# Drosophila melanogaster CG7903-RA (FI21105p1)

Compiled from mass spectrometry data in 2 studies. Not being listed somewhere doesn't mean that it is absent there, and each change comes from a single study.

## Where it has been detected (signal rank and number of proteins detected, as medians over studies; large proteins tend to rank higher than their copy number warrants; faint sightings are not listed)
head  #2400 of 5300 (1 study)

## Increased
salm knockdown vs wild type — indirect flight muscles of adult Drosophila melanogaster — 1.5x (n=2)

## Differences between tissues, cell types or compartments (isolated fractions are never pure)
jump muscle vs flight muscle — Drosophila melanogaster — 2.3x higher (n=2)